Title: Phosphatidylcholine and phosphatidylethanolamine species in wild-type Saccharomyces cerevisiae during exponential growth

Wild-type baker's yeast was grown in synthetic glucose medium to exponential phase. Total lipids were extracted with a butanol–methanol method and analysed by reversed-phase LC-MS against added internal standards. The panel covers molecular species of two major membrane phospholipid classes, phosphatidylcholine (PC) and phosphatidylethanolamine (PE).

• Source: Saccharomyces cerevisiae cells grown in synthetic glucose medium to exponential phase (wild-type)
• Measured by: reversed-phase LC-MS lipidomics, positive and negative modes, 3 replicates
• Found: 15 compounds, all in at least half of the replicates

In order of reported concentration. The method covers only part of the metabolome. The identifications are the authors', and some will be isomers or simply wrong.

{"Rank": 1, "Compound": "PC 32:2"}
{"Rank": 2, "Compound": "PC 34:2"}
{"Rank": 3, "Compound": "PE 32:2"}
{"Rank": 4, "Compound": "PE 34:2"}
{"Rank": 5, "Compound": "PE 32:1"}
{"Rank": 6, "Compound": "PC 32:1"}
{"Rank": 7, "Compound": "PE 34:1"}
{"Rank": 8, "Compound": "PC 30:1"}
{"Rank": 9, "Compound": "PC 28:1"}
{"Rank": 10, "Compound": "PE 36:2"}
{"Rank": 11, "Compound": "PC 34:1"}
{"Rank": 12, "Compound": "PC 30:2"}
{"Rank": 13, "Compound": "PE 36:1"}
{"Rank": 14, "Compound": "PC 36:2"}
{"Rank": 15, "Compound": "PC 36:1"}

PC 32:2 leads the list, followed by PC 34:2 and PE 32:2. This fits yeast fatty acids, which are dominated by palmitoleic (16:1) and oleic (18:1) acids, so di-monounsaturated species with 32 or 34 acyl carbons are the most common.